# H3-5, Histone H3.3C in Homo sapiens

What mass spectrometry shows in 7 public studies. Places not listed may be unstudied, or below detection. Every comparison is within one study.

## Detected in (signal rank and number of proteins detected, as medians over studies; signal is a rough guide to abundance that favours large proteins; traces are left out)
articular chondrocytes	rank 360 of 7200 (1 study)
DU145 cells	rank 700 of 6000 (1 study)
sperm	rank 1400 of 5000 (3 studies, 1300 to 5500)
SiHa cells	rank 820 of 1400 (1 study)
C-33 A cells	rank 950 of 1400 (1 study)

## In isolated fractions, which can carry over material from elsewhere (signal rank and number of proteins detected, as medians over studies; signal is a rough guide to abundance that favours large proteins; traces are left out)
T47D cells, mitochondria	rank 53 of 2100 (1 study)
MDA-MB-231 cells, mitochondria	rank 56 of 2100 (1 study)
MCF-12F cells, mitochondria	rank 120 of 2100 (1 study)